# 2-Hydroxybutyric acid

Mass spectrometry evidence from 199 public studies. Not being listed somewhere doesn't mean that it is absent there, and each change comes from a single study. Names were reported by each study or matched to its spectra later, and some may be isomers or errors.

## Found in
blood plasma (Homo sapiens) | 27 studies
liver (Mus musculus) | 18 studies
blood serum (Homo sapiens) | 17 studies
blood serum (Mus musculus) | 17 studies
blood plasma (Mus musculus) | 9 studies
cultured cells (Escherichia coli) | 5 studies
urine (Homo sapiens) | 4 studies
K562 cells (Homo sapiens) | 4 studies
liver (Rattus norvegicus) | 4 studies
liver (Homo sapiens) | 3 studies
blood (Homo sapiens) | 3 studies
feces (Homo sapiens) | 3 studies
lung (Mus musculus) | 3 studies
feces (Mus musculus) | 3 studies
heart (Mus musculus) | 3 studies
cerebrospinal fluid (Mus musculus) | 3 studies
blood plasma (Rattus norvegicus) | 3 studies
prostate cancer cell lines (Homo sapiens) | 2 studies
stomach cancer cell lines (Homo sapiens) | 2 studies
thyroid cancer cells (Homo sapiens) | 2 studies
urinary tract cancer cells (Homo sapiens) | 2 studies
cerebrospinal fluid (Homo sapiens) | 2 studies
saliva (Homo sapiens) | 2 studies
red blood cells (Homo sapiens) | 2 studies
kidney (Mus musculus) | 2 studies
CD8+ T cells (Mus musculus) | 2 studies
cecum (Mus musculus) | 2 studies
heart (Rattus norvegicus) | 2 studies
cultured cells (Acinetobacter johnsonii) | 1 study
cultured cells (Acinetobacter radioresistens) | 1 study
blood serum (Bos indicus) | 1 study
skeletal muscle (Bos taurus) | 1 study
blood plasma (Bos taurus) | 1 study
uterine fluid (Bos taurus) | 1 study
cultured cells (Breviolum minutum) | 1 study
whole animal (Caenorhabditis elegans) | 1 study
L1 larva (Caenorhabditis elegans) | 1 study
duodenum (Canis lupus familiaris) | 1 study
ileum (Canis lupus familiaris) | 1 study
colon (Canis lupus familiaris) | 1 study
rectum (Canis lupus familiaris) | 1 study
biceps femoris muscle (Canis lupus familiaris) | 1 study
long digital extensor muscle (Canis lupus familiaris) | 1 study
blood plasma (Capra hircus) | 1 study
milk (Capra hircus) | 1 study
larva (Danio rerio) | 1 study
brain (Danio rerio) | 1 study
eye (Danio rerio) | 1 study
fin (Danio rerio) | 1 study
heart (Danio rerio) | 1 study
intestine (Danio rerio) | 1 study
liver (Danio rerio) | 1 study
muscle (Danio rerio) | 1 study
blood serum (Danio rerio) | 1 study
feces (Felis catus) | 1 study
autonomic ganglia cancer cell lines (Homo sapiens) | 1 study
biliary tract cancer cell lines (Homo sapiens) | 1 study
bone cancer cell lines (Homo sapiens) | 1 study
breast cancer cell lines (Homo sapiens) | 1 study
central nervous system cancer cell lines (Homo sapiens) | 1 study
endometrium cancer cell lines (Homo sapiens) | 1 study
haematopoietic and lymphoid cancer cell lines (Homo sapiens) | 1 study
kidney cancer cell lines (Homo sapiens) | 1 study
large intestine cancer cell lines (Homo sapiens) | 1 study
liver cancer cell lines (Homo sapiens) | 1 study
lung cancer cell lines (Homo sapiens) | 1 study
esophagus cancer cell lines (Homo sapiens) | 1 study
ovary cancer cell lines (Homo sapiens) | 1 study
pancreas cancer cell lines (Homo sapiens) | 1 study
pleura cancer cell lines (Homo sapiens) | 1 study
salivary gland cancer cell lines (Homo sapiens) | 1 study
skin cancer cell lines (Homo sapiens) | 1 study
soft tissue cancer cell lines (Homo sapiens) | 1 study
upper aerodigestive tract cancer cell lines (Homo sapiens) | 1 study
pancreas (Homo sapiens) | 1 study
breast (Homo sapiens) | 1 study
scalp (Homo sapiens) | 1 study
armpit skin surface (Homo sapiens) | 1 study
pancreatic cyst fluid (Homo sapiens) | 1 study
neuroblastoma cell lines (Homo sapiens) | 1 study
osteosarcoma cell lines (Homo sapiens) | 1 study
ovarian cancer cell lines (Homo sapiens) | 1 study
pancreatic cancer cell lines (Homo sapiens) | 1 study
soft tissue sarcoma cells (Homo sapiens) | 1 study
upper aerodigestive cancer cells (Homo sapiens) | 1 study
foreskin (Homo sapiens) | 1 study
breast milk (Homo sapiens) | 1 study
feces (Homo sapiens with microbial community) | 1 study
HOG cells (Homo sapiens) | 1 study
neutrophils (Homo sapiens) | 1 study
BIN-67 cells (Homo sapiens) | 1 study
amniotic fluid (Homo sapiens) | 1 study
cerebellum (Homo sapiens) | 1 study
inferior temporal gyrus (Homo sapiens) | 1 study
multiple myeloma cells (Homo sapiens) | 1 study
MCF7 cells (Homo sapiens) | 1 study
MDA-MB-468 cells (Homo sapiens) | 1 study
pulmonary artery smooth muscle cells (Homo sapiens) | 1 study
lung tumor (Homo sapiens) | 1 study
HEK293T cells (Homo sapiens) | 1 study
red blood cells (Homo sapiens with Babesia divergens) | 1 study
lymphoblastoid cell lines (Homo sapiens) | 1 study
neural progenitor cells (Homo sapiens) | 1 study
iPSC-derived forebrain neurons (Homo sapiens) | 1 study
iPSC-derived forebrain excitatory neurons (Homo sapiens) | 1 study
glioma stem cells (Homo sapiens) | 1 study
liver (Macaca fascicularis) | 1 study
blood serum (Macaca fascicularis) | 1 study
hepatic portal vein serum (Macaca fascicularis) | 1 study
pupa (Megachile rotundata) | 1 study
blood plasma (Mirounga angustirostris) | 1 study
hindbrain (Mus musculus) | 1 study
feces (Mus musculus with Bacteroides acidifaciens) | 1 study
feces (Mus musculus with Clostridia) | 1 study
feces (Mus musculus with Escherichia coli) | 1 study
placenta (Mus musculus) | 1 study
cecal contents (Mus musculus) | 1 study
blood serum (Mus musculus with Pseudomonas aeruginosa) | 1 study
tumor interstitial fluid (Mus musculus) | 1 study
blood (Mus musculus) | 1 study
cecal contents (Mus musculus with Clostridium sporogenes) | 1 study
feces (Mus musculus with Clostridium sporogenes) | 1 study
urine (Mus musculus) | 1 study
brown adipose tissue (Mus musculus) | 1 study
cecum (Mus musculus with microbial community) | 1 study
heart ventricle (Mus musculus) | 1 study
skeletal muscle (Mus musculus) | 1 study
subcutaneous adipose tissue (Mus musculus) | 1 study
cerebral cortex (Mus musculus) | 1 study
tumor-associated myeloid cells (Mus musculus) | 1 study
choroid plexus (Mus musculus) | 1 study
bone marrow-derived macrophages (Mus musculus) | 1 study
MEL cells (Mus musculus) | 1 study
small intestine (Mus musculus) | 1 study
embryonic liver (Mus musculus) | 1 study
embryonic cerebrospinal fluid (Mus musculus) | 1 study
extraocular muscle (Mus musculus) | 1 study
quadriceps muscle (Mus musculus) | 1 study
brain (Mus musculus) | 1 study
feces (Mus musculus with Limosilactobacillus reuteri) | 1 study
gastrocnemius muscle (Mus musculus) | 1 study
extensor digitorum longus muscle (Mus musculus) | 1 study
soleus muscle (Mus musculus) | 1 study
fruit (Phoenix dactylifera) | 1 study
brain (Rattus norvegicus) | 1 study
duodenum (Rattus norvegicus) | 1 study
ileum (Rattus norvegicus) | 1 study
placenta (Rattus norvegicus) | 1 study
amniotic fluid (Rattus norvegicus) | 1 study
blood serum (Rattus norvegicus) | 1 study
esophageal epithelium (Rattus norvegicus) | 1 study
hippocampus (Rattus norvegicus) | 1 study
gastrocnemius muscle (Rattus norvegicus) | 1 study
lung (Rattus norvegicus) | 1 study
brown adipose tissue (Rattus norvegicus) | 1 study
white adipose tissue (Rattus norvegicus) | 1 study
kidney (Rattus norvegicus) | 1 study
right atrium (Rattus norvegicus) | 1 study
cultured cells (Salmonella enterica) | 1 study
adult female worms (Schistosoma mansoni) | 1 study
seed (Solanum lycopersicum with Solanum pimpinellifolium) | 1 study
blood plasma (Sorex araneus) | 1 study
cultured cells (Staphylococcus aureus) | 1 study
feces (Sus scrofa) | 1 study
feces (Sus scrofa with Escherichia coli) | 1 study
liver (Sus scrofa) | 1 study
cultured cells (Symbiodinium microadriaticum) | 1 study
gut (microbial community with Mus musculus) | 1 study
small intestine contents (microbial community with Mus musculus) | 1 study
feces (microbial community with Canis lupus familiaris) | 1 study
feces (microbial community with Homo sapiens) | 1 study

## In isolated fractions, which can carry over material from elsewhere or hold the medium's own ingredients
cultured cells, culture medium (Acinetobacter johnsonii) | 1 study
cultured cells, culture medium (Acinetobacter radioresistens) | 1 study
leaf, apoplastic fluid (Arabidopsis thaliana) | 1 study
cultured cells, culture medium (Escherichia coli) | 1 study
BeWo cells, culture medium (Homo sapiens) | 1 study
BT-474 cells, culture medium (Homo sapiens) | 1 study
CAR-T cells, culture medium (Homo sapiens) | 1 study
erythrocyte culture medium, culture medium (Homo sapiens) | 1 study
erythrocyte culture medium, culture medium (Homo sapiens with Babesia divergens) | 1 study
C2C12 myotubes, culture medium (Mus musculus) | 1 study
HL-1 cells, culture medium (Mus musculus) | 1 study
culture medium (Mus musculus) | 1 study

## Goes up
human BIN-67 ovarian cancer cells; glutamine deprivation (24 h) vs untreated: 1.8x (n=4)
blood plasma of C57BL/6 mice; high-fat diet vs normal diet: 2x (n=5)
fasting blood plasma of obese women; type 2 diabetes vs non-diabetic, both obese: 1.5x (n=12)
fasting blood plasma of adult humans; type 2 diabetes vs healthy control: 1.9x (n=30)
blood plasma of Holstein dairy cows; cows with metritis vs cows without metritis, at calving: 1.6x (n=51)
blood plasma of Holstein dairy cows; cows with metritis vs cows without metritis, at metritis diagnosis: 2x (n=52)
plasma from adult humans; septic shock vs ambulatory controls: 1.7x (n=19)
serum from adult volunteers vs serum from healthy adult volunteers; trauma patients vs healthy volunteers: 3.5x (n=6)
serum of 15-month-old male mice; 16 h fast vs fed, wild type: 3x (n=6)
serum of 15-month-old male mice; 16 h fast vs fed, SIRT6 overexpression: 2.3x (n=6)
serum of 15-month-old male mice; 4 h fast vs fed, SIRT6 overexpression: 1.7x (n=6)
serum of mice; 8% hypoxia for 2 days vs normoxia: 1.9x (n=8)
serum of adult male mice; 24 h fasted vs fed, both saline-treated: 6.6x (n=4)
serum of human females; anorexia nervosa vs healthy: 1.8x (n=70)
serum of adult mice; TgLC vs TgL mice after tamoxifen, both fasted: 3.5x (n=4)
serum of male student race-walking athletes; immediately after race walk vs before race walk: 1.5x (n=19)
serum of adults; type 2 diabetes mellitus vs healthy control: 1.8x (n=100)
serum of adult male CD2F1 mice bearing C26 colon carcinoma tumors; cachectic vs non-cachectic C26 tumor, both on isocaloric feeding: 2x (n=10)
cecal contents of 129S6/SvEvTac mice; metronidazole vs placebo, both on high-fat diet: 6.4x (n=4)
cecal contents of germ-free Swiss Webster mice mono-colonized with Clostridium sporogenes; fldC mutant vs wild-type Clostridium sporogenes colonization: 1.7x (n=5)
cecal contents of BALB/c mice colonized with a 14-member synthetic human gut microbiota; fiber-rich vs fiber-free diet, both colonized with 14SM: 1.7x (n=4)
cerebral cortex of 6-9 week old mice; 24 h fasting vs fed, in wild-type mice: 6.8x (n=10)
cerebral cortex of 6-9 week old mice; 24 h fasting vs fed, in neuron-specific Depdc5 knockout mice: 16x (n=10)
cell-free culture broth of Acinetobacter johnsonii 2P08AA grown in 0.2x M9 medium with 25 µM Fe and ethanol; 0.1% Kleenol 30 vs untreated: 7x (n=3)
feces of healthy adult domestic shorthair cats; clindamycin with placebo (days 26-28) vs baseline: 3.4x (n=8)
feces of healthy adult domestic shorthair cats; clindamycin with synbiotic (days 26-28) vs baseline: 4x (n=8)
feces of healthy adult domestic shorthair research cats; clindamycin with synbiotic (end of 21-day treatment) vs baseline: 5.5x (n=7)
human feces; colorectal cancer vs healthy controls: 2x (n=30)
gastrocnemius muscle of 4-month-old male C57BL/6J mice; 48 h fasting vs control: quantified only in fasted (n=4)
kidney cortex of male Sprague Dawley rats; severe hyperglycemia (streptozotocin diabetes, standard insulin) vs non-diabetic control: 4.1x (n=12)
whole 7-day-old zebrafish larvae; ndufs2-/- vs wild type: 12x (n=3)
liver of adult male C57BL/6J mice fasted 16 h and then fed a liquid diet; high-protein diet vs normal control diet, in streptozotocin-induced diabetic mice: 2.1x (n=8)
liver of 1-year-old rats; human amylin transgenic (HIP) vs wild type: 3.6x (n=10)
liver of pigs; Pseudomonas aeruginosa sepsis (18 h) vs saline infusion: 1.7x (n=9)
liver of adult mice fed a high-fat diet for 16 weeks; Mul1 knockout vs wild type, both on high-fat diet: 2.2x (n=4)

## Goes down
serum of adult male C57BL/6 mice; chronic Toxoplasma gondii infection (7 weeks) vs uninfected: 1.5x (n=8)
serum of adult male CD2F1 mice bearing C26 colon carcinoma tumors; ad libitum vs isocaloric feeding, both non-cachectic C26: 2.4x (n=10)
cecal contents of germ-free BALB/c mice; fiber-rich vs fiber-free diet, both germ-free: quantified only in GF fiber-free (n=4)
Breviolum minutum cultures (strain RT2) grown in F/2 medium; antibiotic mix plus Triton X-100 vs untreated: 1.7x (n=5)
liver of adult mice with AAV-mediated hepatocyte Cox10 deletion or floxed controls; Cox10 knockout vs Cox10 floxed control: 1.9x (n=5)
liver of adult male and female C57BL/6J mice; high-fat diet vs normal chow diet: 1.6x (n=39)
uterine fluid of Holstein dairy cows; cows with metritis vs matched cows without metritis, on the day of metritis diagnosis: 2.5x (n=52)
whole Caenorhabditis elegans worms; fasting for 4 hours vs fed ad libitum: quantified only in fed (n=3)

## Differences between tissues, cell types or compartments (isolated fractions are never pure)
Mus musculus; kidney vs liver: quantified only in liver (n=3)
Mus musculus; tumor interstitial fluid vs plasma: 2.5x higher (n=14)